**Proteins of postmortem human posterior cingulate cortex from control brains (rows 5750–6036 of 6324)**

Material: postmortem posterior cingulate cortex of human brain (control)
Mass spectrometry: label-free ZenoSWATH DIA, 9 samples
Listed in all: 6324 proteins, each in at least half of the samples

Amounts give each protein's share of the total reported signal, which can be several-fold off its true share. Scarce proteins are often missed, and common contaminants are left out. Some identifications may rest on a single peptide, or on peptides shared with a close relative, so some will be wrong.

| Rank | Symbol | Name | Share (ppm) | Detected in |
| --- | --- | --- | --- | --- |
| 5750 | PFN3 | Profilin-3 | 5.1 | 9/9 |
| 5751 | GNB3 | Guanine nucleotide-binding protein G(I)/G(S)/G(T) subunit beta-3 | 5.1 | 7/9 |
| 5752 | FMNL1 | Formin-like protein 1 | 5.1 | 9/9 |
| 5753 | TMEM132D | Transmembrane protein 132D | 5 | 9/9 |
| 5754 | MTPAP | Poly(A) RNA polymerase, mitochondrial | 5 | 8/9 |
| 5755 | KCNJ9 | G protein-activated inward rectifier potassium channel 3 | 5 | 9/9 |
| 5756 | HDAC4 | Histone deacetylase 4 | 5 | 9/9 |
| 5757 | ZBTB8OS | Protein archease | 5 | 7/9 |
| 5758 | ABCC4 | ATP-binding cassette sub-family C member 4 | 5 | 9/9 |
| 5759 | SERPIND1 | Heparin cofactor 2 | 5 | 9/9 |
| 5760 | PLD1 | Phospholipase D1 | 5 | 9/9 |
| 5761 | IFT140 | Intraflagellar transport protein 140 homolog | 5 | 9/9 |
| 5762 | PTPRO | Receptor-type tyrosine-protein phosphatase O | 5 | 9/9 |
| 5763 | TUFT1 | Tuftelin | 5 | 6/9 |
| 5764 | IKBKG | NF-kappa-B essential modulator | 5 | 8/9 |
| 5765 | NUP160 | Nuclear pore complex protein Nup160 | 5 | 9/9 |
| 5766 | COG1 | Conserved oligomeric Golgi complex subunit 1 | 5 | 9/9 |
| 5767 | PLEKHM2 | Pleckstrin homology domain-containing family M member 2 | 4.9 | 9/9 |
| 5768 | TRIP11 | Thyroid receptor-interacting protein 11 | 4.9 | 9/9 |
| 5769 | MAP7D1 | MAP7 domain-containing protein 1 | 4.9 | 9/9 |
| 5770 | MORN4 | MORN repeat-containing protein 4 | 4.9 | 8/9 |
| 5771 | ENGASE | Cytosolic endo-beta-N-acetylglucosaminidase | 4.9 | 9/9 |
| 5772 | SLTM | SAFB-like transcription modulator | 4.9 | 9/9 |
| 5773 | LONP2 | Lon protease homolog 2, peroxisomal | 4.9 | 8/9 |
| 5774 | GRAMD1A | Protein Aster-A | 4.9 | 9/9 |
| 5775 | KIF16B | Kinesin-like protein KIF16B | 4.9 | 5/9 |
| 5776 | NOLC1 | Nucleolar and coiled-body phosphoprotein 1 | 4.9 | 7/9 |
| 5777 | BBS1 | BBSome complex member BBS1 | 4.9 | 9/9 |
| 5778 | ZMYM3 | Zinc finger MYM-type protein 3 | 4.9 | 9/9 |
| 5779 | GOLGA5 | Golgin subfamily A member 5 | 4.9 | 9/9 |
| 5780 | PDCD11 | Protein RRP5 homolog | 4.9 | 9/9 |
| 5781 | LUC7L | Putative RNA-binding protein Luc7-like 1 | 4.9 | 7/9 |
| 5782 | GGACT | Gamma-glutamylaminecyclotransferase | 4.9 | 5/9 |
| 5783 | FZD7 | Frizzled-7 | 4.9 | 9/9 |
| 5784 | CXorf38 | Uncharacterized protein CXorf38 | 4.9 | 9/9 |
| 5785 | SLC38A7 | Sodium-coupled neutral amino acid transporter 7 | 4.9 | 8/9 |
| 5786 | CSMD3 | CUB and sushi domain-containing protein 3 | 4.9 | 9/9 |
| 5787 | HMOX1 | Heme oxygenase 1 | 4.8 | 8/9 |
| 5788 | CABP1 | Calcium-binding protein 1 | 4.8 | 7/9 |
| 5789 | MLH1 | DNA mismatch repair protein Mlh1 | 4.8 | 9/9 |
| 5790 | RANBP17 | Ran-binding protein 17 | 4.8 | 7/9 |
| 5791 | WDSUB1 | WD repeat, SAM and U-box domain-containing protein 1 | 4.8 | 8/9 |
| 5792 | CDK5R1 | Cyclin-dependent kinase 5 activator 1 | 4.8 | 8/9 |
| 5793 | GALNT16 | Polypeptide N-acetylgalactosaminyltransferase 16 | 4.8 | 8/9 |
| 5794 | MRPL20 | Large ribosomal subunit protein bL20m | 4.8 | 8/9 |
| 5795 | RTF1 | RNA polymerase-associated protein RTF1 homolog | 4.8 | 9/9 |
| 5796 | YTHDC2 | 3'-5' RNA helicase YTHDC2 | 4.8 | 9/9 |
| 5797 | PLXNB3 | Plexin-B3 | 4.8 | 9/9 |
| 5798 | EPG5 | Ectopic P granules protein 5 homolog | 4.8 | 9/9 |
| 5799 | CHADL | Chondroadherin-like protein | 4.8 | 8/9 |
| 5800 | KCNJ3 | G protein-activated inward rectifier potassium channel 1 | 4.8 | 9/9 |
| 5801 | EEF1AKMT1 | EEF1A lysine methyltransferase 1 | 4.8 | 9/9 |
| 5802 | POLR2H | DNA-directed RNA polymerases I, II, and III subunit RPABC3 | 4.8 | 9/9 |
| 5803 | NT5DC2 | 5'-nucleotidase domain-containing protein 2 | 4.8 | 8/9 |
| 5804 | EPHB1 | Ephrin type-B receptor 1 | 4.8 | 8/9 |
| 5805 | CD40 | Tumor necrosis factor receptor superfamily member 5 | 4.7 | 8/9 |
| 5806 | H1-5 | Histone H1.5 | 4.7 | 8/9 |
| 5807 | PDLIM2 | PDZ and LIM domain protein 2 | 4.7 | 8/9 |
| 5808 | RPS6KA4 | Ribosomal protein S6 kinase alpha-4 | 4.7 | 8/9 |
| 5809 | NR2F1 | COUP transcription factor 1 | 4.7 | 5/9 |
| 5810 | MYO9A | Unconventional myosin-IXa | 4.7 | 9/9 |
| 5811 | HLA-E | HLA class I histocompatibility antigen, alpha chain E | 4.7 | 8/9 |
| 5812 | IGLV3-9 | Immunoglobulin lambda variable 3-9 | 4.7 | 9/9 |
| 5813 | ANKLE2 | Ankyrin repeat and LEM domain-containing protein 2 | 4.7 | 9/9 |
| 5814 | ADCK1 | AarF domain-containing protein kinase 1 | 4.7 | 9/9 |
| 5815 | CTRB2 | Chymotrypsinogen B2 | 4.7 | 6/9 |
| 5816 | SLC38A2 | Sodium-coupled neutral amino acid symporter 2 | 4.7 | 5/9 |
| 5817 | PHLPP1 | PH domain leucine-rich repeat-containing protein phosphatase 1 | 4.7 | 9/9 |
| 5818 | NRSN2 | Neurensin-2 | 4.7 | 9/9 |
| 5819 | ADRA1B | Alpha-1B adrenergic receptor | 4.7 | 9/9 |
| 5820 | NUP153 | Nuclear pore complex protein Nup153 | 4.7 | 8/9 |
| 5821 | FRMD8 | FERM domain-containing protein 8 | 4.6 | 9/9 |
| 5822 | ARHGEF26 | Rho guanine nucleotide exchange factor 26 | 4.6 | 9/9 |
| 5823 | NUDT1 | Oxidized purine nucleoside triphosphate hydrolase | 4.6 | 9/9 |
| 5824 | BCHE | Cholinesterase | 4.6 | 7/9 |
| 5825 | XPC | DNA repair protein complementing XP-C cells | 4.6 | 7/9 |
| 5826 | FGGY | FGGY carbohydrate kinase domain-containing protein | 4.6 | 9/9 |
| 5827 | LBP | Lipopolysaccharide-binding protein | 4.6 | 9/9 |
| 5828 | RBM28 | RNA-binding protein 28 | 4.6 | 7/9 |
| 5829 | RFC2 | Replication factor C subunit 2 | 4.6 | 7/9 |
| 5830 | SPINT2 | Kunitz-type protease inhibitor 2 | 4.6 | 9/9 |
| 5831 | GATAD2B | Transcriptional repressor p66-beta | 4.6 | 9/9 |
| 5832 | RBBP5 | Retinoblastoma-binding protein 5 | 4.6 | 9/9 |
| 5833 | ABCC8 | ATP-binding cassette sub-family C member 8 | 4.6 | 9/9 |
| 5834 | TMTC3 | Protein O-mannosyl-transferase TMTC3 | 4.6 | 9/9 |
| 5835 | YRDC | Threonylcarbamoyl-AMP synthase | 4.6 | 8/9 |
| 5836 | HACL1 | 2-hydroxyacyl-CoA lyase 1 | 4.6 | 8/9 |
| 5837 | NUFIP2 | FMR1-interacting protein NUFIP2 | 4.6 | 9/9 |
| 5838 | DNAAF5 | Dynein axonemal assembly factor 5 | 4.5 | 9/9 |
| 5839 | MINPP1 | Multiple inositol polyphosphate phosphatase 1 | 4.5 | 8/9 |
| 5840 | PVALB | Parvalbumin alpha | 4.5 | 8/9 |
| 5841 | SMG7 | Nonsense-mediated mRNA decay factor SMG7 | 4.5 | 9/9 |
| 5842 | GPR155 | Lysosomal cholesterol signaling protein | 4.5 | 9/9 |
| 5843 | FCGRT | IgG receptor FcRn large subunit p51 | 4.5 | 8/9 |
| 5844 | CDKN2D | Cyclin-dependent kinase 4 inhibitor D | 4.5 | 9/9 |
| 5845 | MYO1F | Unconventional myosin-If | 4.5 | 7/9 |
| 5846 | ABCG2 | Broad substrate specificity ATP-binding cassette transporter ABCG2 | 4.5 | 9/9 |
| 5847 | SDC4 | Syndecan-4 | 4.5 | 6/9 |
| 5848 | PNMA8A | Paraneoplastic antigen-like protein 8A | 4.5 | 6/9 |
| 5849 | PES1 | Pescadillo homolog | 4.5 | 9/9 |
| 5850 | SERBP1 | SERPINE1 mRNA-binding protein 1 | 4.5 | 9/9 |
| 5851 | FHIP2B | FHF complex subunit HOOK-interacting protein 2B | 4.5 | 9/9 |
| 5852 | NENF | Neudesin | 4.5 | 8/9 |
| 5853 | CDS1 | Phosphatidate cytidylyltransferase 1 | 4.5 | 9/9 |
| 5854 | NSG2 | Neuronal vesicle trafficking-associated protein 2 | 4.5 | 8/9 |
| 5855 | PPP1R13B | Apoptosis-stimulating of p53 protein 1 | 4.4 | 8/9 |
| 5856 | MCC | Colorectal mutant cancer protein | 4.4 | 9/9 |
| 5857 | THNSL2 | Threonine synthase-like 2 | 4.4 | 6/9 |
| 5858 | UBE2J1 | Ubiquitin-conjugating enzyme E2 J1 | 4.4 | 9/9 |
| 5859 | EPB42 | Protein 4.2 | 4.4 | 9/9 |
| 5860 | LIG3 | DNA ligase 3 | 4.4 | 9/9 |
| 5861 | AS3MT | Arsenite methyltransferase | 4.4 | 9/9 |
| 5862 | COL15A1 | Collagen alpha-1(XV) chain | 4.4 | 7/9 |
| 5863 | ASCC3 | Activating signal cointegrator 1 complex subunit 3 | 4.4 | 8/9 |
| 5864 | NOCT | Nocturnin | 4.4 | 8/9 |
| 5865 | CYBA | Cytochrome b-245 light chain | 4.4 | 8/9 |
| 5866 | MAPK14 | Mitogen-activated protein kinase 14 | 4.4 | 9/9 |
| 5867 | SSH1 | Protein phosphatase Slingshot homolog 1 | 4.3 | 9/9 |
| 5868 | BRINP3 | BMP/retinoic acid-inducible neural-specific protein 3 | 4.3 | 9/9 |
| 5869 | ACAP3 | Arf-GAP with coiled-coil, ANK repeat and PH domain-containing protein 3 | 4.3 | 9/9 |
| 5870 | RRM1 | Ribonucleoside-diphosphate reductase large subunit | 4.3 | 9/9 |
| 5871 | GTPBP4 | GTP-binding protein 4 | 4.3 | 8/9 |
| 5872 | WWP1 | NEDD4-like E3 ubiquitin-protein ligase WWP1 | 4.3 | 9/9 |
| 5873 | HIGD2A | HIG1 domain family member 2A, mitochondrial | 4.3 | 6/9 |
| 5874 | PTPDC1 | Protein tyrosine phosphatase domain-containing protein 1 | 4.3 | 9/9 |
| 5875 | RPL7L1 | Ribosomal protein uL30-like | 4.3 | 9/9 |
| 5876 | GIGYF2 | GRB10-interacting GYF protein 2 | 4.3 | 9/9 |
| 5877 | YPEL5 | Protein yippee-like 5 | 4.3 | 7/9 |
| 5878 | MTRR | Methionine synthase reductase | 4.3 | 9/9 |
| 5879 | AMOT | Angiomotin | 4.3 | 8/9 |
| 5880 | AKT2 | RAC-beta serine/threonine-protein kinase | 4.3 | 9/9 |
| 5881 | TNFAIP8L1 | Tumor necrosis factor alpha-induced protein 8-like protein 1 | 4.3 | 7/9 |
| 5882 | TRAF7 | E3 ubiquitin-protein ligase TRAF7 | 4.3 | 8/9 |
| 5883 | CFD | Complement factor D | 4.3 | 8/9 |
| 5884 | PPP1R11 | E3 ubiquitin-protein ligase PPP1R11 | 4.3 | 7/9 |
| 5885 | FAM8A1 | Protein FAM8A1 | 4.3 | 9/9 |
| 5886 | STING1 | Stimulator of interferon genes protein | 4.3 | 7/9 |
| 5887 | KRIT1 | Krev interaction trapped protein 1 | 4.3 | 9/9 |
| 5888 | NR2C2 | Nuclear receptor subfamily 2 group C member 2 | 4.3 | 8/9 |
| 5889 | MTMR14 | Phosphatidylinositol-3,5-bisphosphate 3-phosphatase MTMR14 | 4.2 | 9/9 |
| 5890 | ALOX5 | Polyunsaturated fatty acid 5-lipoxygenase | 4.2 | 7/9 |
| 5891 | CFAP410 | Cilia- and flagella-associated protein 410 | 4.2 | 9/9 |
| 5892 | SCAF1 | Splicing factor, arginine/serine-rich 19 | 4.2 | 9/9 |
| 5893 | PRMT3 | Protein arginine N-methyltransferase 3 | 4.2 | 9/9 |
| 5894 | RGL2 | Ral guanine nucleotide dissociation stimulator-like 2 | 4.2 | 9/9 |
| 5895 | COMMD8 | COMM domain-containing protein 8 | 4.2 | 9/9 |
| 5896 | WDR35 | WD repeat-containing protein 35 | 4.2 | 9/9 |
| 5897 | PROCR | Endothelial protein C receptor | 4.2 | 5/9 |
| 5898 | CFAP36 | Cilia- and flagella-associated protein 36 | 4.2 | 9/9 |
| 5899 | C17orf100 | Uncharacterized protein C17orf100 | 4.2 | 6/9 |
| 5900 | LMF1 | Lipase maturation factor 1 | 4.2 | 9/9 |
| 5901 | MFSD1 | Lysosomal dipeptide transporter MFSD1 | 4.2 | 7/9 |
| 5902 | LGALS9B/LGALS9C | Galectin-9B | 4.2 | 8/9 |
| 5903 | EGFL8 | Epidermal growth factor-like protein 8 | 4.2 | 6/9 |
| 5904 | RWDD2A | RWD domain-containing protein 2A | 4.2 | 8/9 |
| 5905 | UNC5B | Netrin receptor UNC5B | 4.2 | 9/9 |
| 5906 | NPRL3 | GATOR1 complex protein NPRL3 | 4.2 | 9/9 |
| 5907 | AAGAB | Alpha- and gamma-adaptin-binding protein p34 | 4.2 | 8/9 |
| 5908 | KLHL9 | Kelch-like protein 9 | 4.2 | 8/9 |
| 5909 | GDPGP1 | GDP-D-glucose phosphorylase 1 | 4.2 | 9/9 |
| 5910 | NADSYN1 | Glutamine-dependent NAD(+) synthetase | 4.2 | 9/9 |
| 5911 | TBPL1 | TATA box-binding protein-like 1 | 4.2 | 9/9 |
| 5912 | RBM4B | RNA-binding protein 4B | 4.1 | 9/9 |
| 5913 | LYST | Lysosomal-trafficking regulator | 4.1 | 9/9 |
| 5914 | RBM26 | RNA-binding protein 26 | 4.1 | 9/9 |
| 5915 | NRSN1 | Neurensin-1 | 4.1 | 9/9 |
| 5916 | MIX23 | Protein MIX23 | 4.1 | 6/9 |
| 5917 | CAAP1 | Caspase activity and apoptosis inhibitor 1 | 4.1 | 7/9 |
| 5918 | POLR2G | DNA-directed RNA polymerase II subunit RPB7 | 4.1 | 8/9 |
| 5919 | NPNT | Nephronectin | 4.1 | 5/9 |
| 5920 | DNAAF10 | Dynein axonemal assembly factor 10 | 4.1 | 9/9 |
| 5921 | BIN3 | Bridging integrator 3 | 4.1 | 8/9 |
| 5922 | PTGS2 | Prostaglandin G/H synthase 2 | 4.1 | 8/9 |
| 5923 | RNF213 | E3 ubiquitin-protein ligase RNF213 | 4.1 | 9/9 |
| 5924 | SLC25A33 | Solute carrier family 25 member 33 | 4 | 8/9 |
| 5925 | PDZD4 | PDZ domain-containing protein 4 | 4 | 8/9 |
| 5926 | IFI35 | Interferon-induced 35 kDa protein | 4 | 8/9 |
| 5927 | LRATD1 | Protein LRATD1 | 4 | 8/9 |
| 5928 | MATK | Megakaryocyte-associated tyrosine-protein kinase | 4 | 9/9 |
| 5929 | ABL1 | Tyrosine-protein kinase ABL1 | 4 | 8/9 |
| 5930 | DCP1A | mRNA-decapping enzyme 1A | 4 | 7/9 |
| 5931 | DDX39A | ATP-dependent RNA helicase DDX39A | 4 | 9/9 |
| 5932 | PRR7 | Proline-rich protein 7 | 4 | 6/9 |
| 5933 | TMEM69 | Transmembrane protein 69 | 4 | 9/9 |
| 5934 | ZFYVE16 | Zinc finger FYVE domain-containing protein 16 | 4 | 9/9 |
| 5935 | GTDC1 | tRNA-queuosine alpha-mannosyltransferase | 4 | 7/9 |
| 5936 | CISD3 | CDGSH iron-sulfur domain-containing protein 3, mitochondrial | 4 | 9/9 |
| 5937 | TMED2 | Transmembrane emp24 domain-containing protein 2 | 4 | 5/9 |
| 5938 | SYT13 | Synaptotagmin-13 | 4 | 9/9 |
| 5939 | THOC6 | THO complex subunit 6 | 3.9 | 9/9 |
| 5940 | CES2 | Cocaine esterase | 3.9 | 7/9 |
| 5941 | APC2 | Adenomatous polyposis coli protein 2 | 3.9 | 9/9 |
| 5942 | NBN | Nibrin | 3.9 | 6/9 |
| 5943 | KCTD1 | BTB/POZ domain-containing protein KCTD1 | 3.9 | 8/9 |
| 5944 | EMILIN3 | EMILIN-3 | 3.9 | 8/9 |
| 5945 | KBTBD2 | Kelch repeat and BTB domain-containing protein 2 | 3.9 | 9/9 |
| 5946 | ABRACL | Costars family protein ABRACL | 3.9 | 9/9 |
| 5947 | CLN5 | Bis(monoacylglycero)phosphate synthase CLN5 | 3.9 | 6/9 |
| 5948 | ICOSLG | ICOS ligand | 3.9 | 7/9 |
| 5949 | FMC1 | Protein FMC1 homolog | 3.9 | 8/9 |
| 5950 | GOLT1B | Vesicle transport protein GOT1B | 3.9 | 9/9 |
| 5951 | EIF4ENIF1 | Eukaryotic translation initiation factor 4E transporter | 3.9 | 7/9 |
| 5952 | C8B | Complement component C8 beta chain | 3.9 | 8/9 |
| 5953 | YME1L1 | ATP-dependent zinc metalloprotease YME1L1 | 3.9 | 8/9 |
| 5954 | RCAN2 | Calcipressin-2 | 3.9 | 9/9 |
| 5955 | NAAA | N-acylethanolamine-hydrolyzing acid amidase | 3.9 | 6/9 |
| 5956 | NOX1 | NADPH oxidase 1 | 3.9 | 7/9 |
| 5957 | ALG6 | Dolichyl pyrophosphate Man9GlcNAc2 alpha-1,3-glucosyltransferase | 3.9 | 8/9 |
| 5958 | ZSCAN18 | Zinc finger and SCAN domain-containing protein 18 | 3.9 | 9/9 |
| 5959 | PRORP | Mitochondrial ribonuclease P catalytic subunit | 3.8 | 8/9 |
| 5960 | CAVIN3 | Caveolae-associated protein 3 | 3.8 | 9/9 |
| 5961 | PIK3C2B | Phosphatidylinositol 4-phosphate 3-kinase C2 domain-containing subunit beta | 3.8 | 7/9 |
| 5962 | GLRB | Glycine receptor subunit beta | 3.8 | 6/9 |
| 5963 | MARCKSL1 | MARCKS-related protein | 3.8 | 9/9 |
| 5964 | TXN2 | Thioredoxin, mitochondrial | 3.8 | 7/9 |
| 5965 | ULK1 | Serine/threonine-protein kinase ULK1 | 3.8 | 9/9 |
| 5966 | CTSS | Cathepsin S | 3.8 | 6/9 |
| 5967 | GRID2 | Glutamate receptor ionotropic, delta-2 | 3.8 | 7/9 |
| 5968 | HCK | Tyrosine-protein kinase HCK | 3.8 | 5/9 |
| 5969 | SMIM13 | Small integral membrane protein 13 | 3.8 | 7/9 |
| 5970 | IGLV1-40 | Immunoglobulin lambda variable 1-40 | 3.8 | 7/9 |
| 5971 | MPV17 | Mitochondrial inner membrane protein Mpv17 | 3.8 | 6/9 |
| 5972 | NPR2 | Atrial natriuretic peptide receptor 2 | 3.8 | 9/9 |
| 5973 | LSM3 | U6 snRNA-associated Sm-like protein LSm3 | 3.8 | 9/9 |
| 5974 | MCMBP | Mini-chromosome maintenance complex-binding protein | 3.8 | 8/9 |
| 5975 | SLC30A7 | Zinc transporter 7 | 3.8 | 5/9 |
| 5976 | COX16 | Cytochrome c oxidase assembly protein COX16 homolog, mitochondrial | 3.8 | 7/9 |
| 5977 | FBLN7 | Fibulin-7 | 3.8 | 9/9 |
| 5978 | TRMU | Mitochondrial tRNA-specific 2-thiouridylase 1 | 3.8 | 8/9 |
| 5979 | EXOSC2 | Exosome complex component RRP4 | 3.8 | 9/9 |
| 5980 | NELFB | Negative elongation factor B | 3.8 | 9/9 |
| 5981 | SIDT1 | SID1 transmembrane family member 1 | 3.7 | 8/9 |
| 5982 | PXN | Paxillin | 3.7 | 9/9 |
| 5983 | NALCN | Sodium leak channel NALCN | 3.7 | 7/9 |
| 5984 | SPATA2L | Spermatogenesis-associated protein 2-like protein | 3.7 | 7/9 |
| 5985 | PARN | Poly(A)-specific ribonuclease PARN | 3.7 | 9/9 |
| 5986 | NHEJ1 | Non-homologous end-joining factor 1 | 3.7 | 9/9 |
| 5987 | JMJD6 | Bifunctional arginine demethylase and lysyl-hydroxylase JMJD6 | 3.7 | 6/9 |
| 5988 | ABHD4 | (Lyso)-N-acylphosphatidylethanolamine lipase | 3.7 | 7/9 |
| 5989 | GLA | Alpha-galactosidase A | 3.7 | 7/9 |
| 5990 | DDX47 | Probable ATP-dependent RNA helicase DDX47 | 3.7 | 9/9 |
| 5991 | SYMPK | Symplekin | 3.7 | 9/9 |
| 5992 | CDC42EP2 | Cdc42 effector protein 2 | 3.6 | 6/9 |
| 5993 | PCOLCE | Procollagen C-endopeptidase enhancer 1 | 3.6 | 6/9 |
| 5994 | AKAP8L | A-kinase anchor protein 8-like | 3.6 | 9/9 |
| 5995 | UBR2 | E3 ubiquitin-protein ligase UBR2 | 3.6 | 8/9 |
| 5996 | RTL8B | Retrotransposon Gag-like protein 8B | 3.6 | 8/9 |
| 5997 | TPGS1 | Tubulin polyglutamylase complex subunit 1 | 3.6 | 9/9 |
| 5998 | COLGALT2 | Procollagen galactosyltransferase 2 | 3.6 | 6/9 |
| 5999 | WDR43 | WD repeat-containing protein 43 | 3.6 | 9/9 |
| 6000 | LHFPL2 | LHFPL tetraspan subfamily member 2 protein | 3.6 | 7/9 |
| 6001 | PHLPP2 | PH domain leucine-rich repeat-containing protein phosphatase 2 | 3.6 | 9/9 |
| 6002 | BAG1 | BAG family molecular chaperone regulator 1 | 3.6 | 8/9 |
| 6003 | CEP97 | Centrosomal protein of 97 kDa | 3.6 | 9/9 |
| 6004 | Q6ZSR9 | Uncharacterized protein FLJ45252 | 3.6 | 6/9 |
| 6005 | TXNIP | Thioredoxin-interacting protein | 3.6 | 8/9 |
| 6006 | PTPN6 | Tyrosine-protein phosphatase non-receptor type 6 | 3.6 | 8/9 |
| 6007 | COX17 | Cytochrome c oxidase copper chaperone | 3.6 | 5/9 |
| 6008 | H1-2 | Histone H1.2 | 3.6 | 5/9 |
| 6009 | TMEM130 | Transmembrane protein 130 | 3.6 | 9/9 |
| 6010 | GPAT4 | Glycerol-3-phosphate acyltransferase 4 | 3.6 | 9/9 |
| 6011 | DMAC2 | Distal membrane-arm assembly complex protein 2 | 3.6 | 6/9 |
| 6012 | NHERF2 | Na(+)/H(+) exchange regulatory cofactor NHE-RF2 | 3.6 | 9/9 |
| 6013 | VPS37B | Vacuolar protein sorting-associated protein 37B | 3.6 | 9/9 |
| 6014 | LRRC75A | Leucine-rich repeat-containing protein 75A | 3.5 | 9/9 |
| 6015 | VMA12 | Vacuolar ATPase assembly protein VMA12 | 3.5 | 6/9 |
| 6016 | MAP3K7 | Mitogen-activated protein kinase kinase kinase 7 | 3.5 | 8/9 |
| 6017 | BICD2 | Protein bicaudal D homolog 2 | 3.5 | 9/9 |
| 6018 | CCP110 | Centriolar coiled-coil protein of 110 kDa | 3.5 | 5/9 |
| 6019 | STARD13 | StAR-related lipid transfer protein 13 | 3.5 | 9/9 |
| 6020 | SRXN1 | Sulfiredoxin-1 | 3.5 | 9/9 |
| 6021 | LZTR1 | Leucine-zipper-like transcriptional regulator 1 | 3.5 | 7/9 |
| 6022 | STAB1 | Stabilin-1 | 3.5 | 5/9 |
| 6023 | VSTM2B | V-set and transmembrane domain-containing protein 2B | 3.5 | 8/9 |
| 6024 | ELOVL1 | Very long chain fatty acid elongase 1 | 3.5 | 9/9 |
| 6025 | SMG9 | Nonsense-mediated mRNA decay factor SMG9 | 3.5 | 7/9 |
| 6026 | KDM1A | Lysine-specific histone demethylase 1A | 3.5 | 9/9 |
| 6027 | LIFR | Leukemia inhibitory factor receptor | 3.4 | 8/9 |
| 6028 | EVI5 | Ecotropic viral integration site 5 protein homolog | 3.4 | 8/9 |
| 6029 | CALHM5 | Calcium homeostasis modulator protein 5 | 3.4 | 6/9 |
| 6030 | RBMS1/RBMS3 | RNA-binding motif, single-stranded-interacting protein 1 | 3.4 | 5/9 |
| 6031 | CDK9 | Cyclin-dependent kinase 9 | 3.4 | 9/9 |
| 6032 | GRB10 | Growth factor receptor-bound protein 10 | 3.4 | 9/9 |
| 6033 | RWDD4 | RWD domain-containing protein 4 | 3.4 | 9/9 |
| 6034 | NHSL2 | NHS-like protein 2 | 3.4 | 5/9 |
| 6035 | CD5L | CD5 antigen-like | 3.4 | 6/9 |
| 6036 | CD74 | HLA class II histocompatibility antigen gamma chain | 3.4 | 8/9 |